OPG208 (Serine proteinase inhibitor 1), Vaccinia virus

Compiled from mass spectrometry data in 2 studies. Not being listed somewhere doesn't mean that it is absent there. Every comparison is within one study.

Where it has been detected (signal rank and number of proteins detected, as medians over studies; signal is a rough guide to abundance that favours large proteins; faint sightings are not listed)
* HFFF-TERT fibroblasts (Homo sapiens with Vaccinia virus): no. 2000 of 7200 (1 study)

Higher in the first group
* human HFFF-TERT fibroblasts; vaccinia virus 4 h vs 18 h mock: 2.6-fold (n=3)
* human HFFF-TERT fibroblasts; vaccinia virus 6 h vs 18 h mock: 5.1-fold (n=3)
* human HFFF-TERT fibroblasts; vaccinia virus 8 h vs 18 h mock: 6.6-fold (n=3)
* human HFFF-TERT fibroblasts; vaccinia virus 12 h vs 18 h mock: 9.9-fold (n=3); this study has 2 more such comparisons
* human PANC-1 pancreatic carcinoma cells; vvDD-IL15 vaccinia virus infection vs mock: 4.3-fold (n=4)
* human PANC-1 pancreatic carcinoma cells; vvDD-IL2 vaccinia virus infection vs mock: 3.4-fold (n=4)

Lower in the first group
* human HFFF-TERT fibroblasts; MG132 (from 2 h after infection) vs no MG132, in vaccinia virus infection at 12 h: 1.3-fold (n=3)